MSMEG_5790, Uncharacterized protein MSMEG_5790/MSMEI_5637, Mycolicibacterium smegmatis

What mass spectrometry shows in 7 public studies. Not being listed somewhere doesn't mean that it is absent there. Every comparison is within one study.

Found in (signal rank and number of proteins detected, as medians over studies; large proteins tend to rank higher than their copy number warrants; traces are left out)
* cultured cells	rank 43 of 2800 (7 studies, 9 to 1200)

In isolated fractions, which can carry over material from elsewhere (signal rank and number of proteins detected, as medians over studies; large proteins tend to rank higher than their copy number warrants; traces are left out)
* cultured cells, ribosomes	rank 520 of 3100 (1 study)

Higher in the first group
* Mycolicibacterium smegmatis mc2155 altRP operon deletion mutant cultures vs Mycolicibacterium smegmatis mc2155 wild-type cultures | ΔaltRP mutant vs wild type, both zinc-limited | 2x (n=3)